Arabidopsis thaliana PER53 (Peroxidase 53) [Q42578]

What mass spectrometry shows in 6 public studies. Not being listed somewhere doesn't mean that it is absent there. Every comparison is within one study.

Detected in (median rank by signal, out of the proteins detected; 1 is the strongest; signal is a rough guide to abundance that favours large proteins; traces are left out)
  seedling | no. 3200 of 6100 (1 study)
  whole plant | no. 7100 of 10000 (1 study)

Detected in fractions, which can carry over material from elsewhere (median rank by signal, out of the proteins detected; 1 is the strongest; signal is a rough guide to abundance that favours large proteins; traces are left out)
  leaf apoplast, apoplastic fluid (Arabidopsis thaliana with Albugo candida) | no. 160 of 2000 (1 study)
  leaf apoplast, apoplastic fluid (Arabidopsis thaliana with Albugo laibachii) | no. 160 of 2000 (1 study)
  leaf apoplast, apoplastic fluid | no. 450 of 1800 (1 study)

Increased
  apoplastic fluid from leaves of Arabidopsis thaliana; Albugo candida Nc2 infection (10 days) vs uninfected: 7.7× (n=3)
  12-day-old Arabidopsis thaliana seedlings; snap33-1 mutant vs wild type: 3× (n=3)
  Arabidopsis thaliana Col-0 plants; nitrogen starvation vs control with nitrogen: 16× (n=4)
  Arabidopsis thaliana plants; nitrogen starvation vs control with nitrogen, in atg5 knockout: 3.1× (n=4)
  Arabidopsis thaliana plants; nitrogen starvation vs control with nitrogen, in atg7 knockout: 4.9× (n=4)
  Arabidopsis thaliana plants; nitrogen starvation vs control with nitrogen, in atg8 nine-gene mutant: 2.3× (n=4)

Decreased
  apoplastic cell wall-associated proteins extracted with CaCl2 from rosettes of Arabidopsis thaliana accession Col-0; cold acclimation vs non-acclimated: 2× (n=4)